**Homo sapiens Organic anion transporter 3 (SLC22A8)**

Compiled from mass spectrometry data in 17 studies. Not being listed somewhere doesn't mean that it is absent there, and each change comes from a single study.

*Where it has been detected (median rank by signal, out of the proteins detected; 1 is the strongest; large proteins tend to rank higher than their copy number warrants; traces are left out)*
kidney tubules; rank 1000 of 5000 (1 study)
kidney cortex; rank 1200 of 4600 (2 studies)
tubulointerstitium; rank 740 of 1300 (1 study)
kidney tubulointerstitium; rank 1900 of 6800 (1 study)
kidney; rank 1600 of 3200 (7 studies, 770 to 2100)
transplanted colon organoids; rank 2800 of 6700 (1 study)
colon organoids; rank 3100 of 7500 (1 study)

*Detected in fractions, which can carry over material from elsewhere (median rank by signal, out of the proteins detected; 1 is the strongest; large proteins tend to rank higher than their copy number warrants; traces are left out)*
IMR-90 cells, soluble fraction; rank 160 of 7100 (1 study)
kidney tubulointerstitium, cellular fraction; rank 540 of 2000 (1 study)
retinal pigment epithelium, mitochondria-enriched fraction; rank 1100 of 4100 (1 study)

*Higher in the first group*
hydrogen peroxide (2 h, lysed 24 h later) vs untreated [proliferative early-passage human IMR90 lung fibroblasts]: 1.9× (n=3)

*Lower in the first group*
Inflachromene (5 days) vs untreated [proliferative early-passage human IMR90 lung fibroblasts]: 2.2× (n=3)
iPSC 201B7 vs parental dermal fibroblasts [human induced pluripotent stem cells 201B7 vs human dermal fibroblasts HDF1388 in culture]: quantified only in Fibroblasts (n=3)
chromophobe renal cell carcinoma tumour vs adjacent healthy kidney tissue [adjacent non-tumour kidney tissue from patients with chromophobe renal cell carcinoma]: quantified only in healthy kidney (n=10)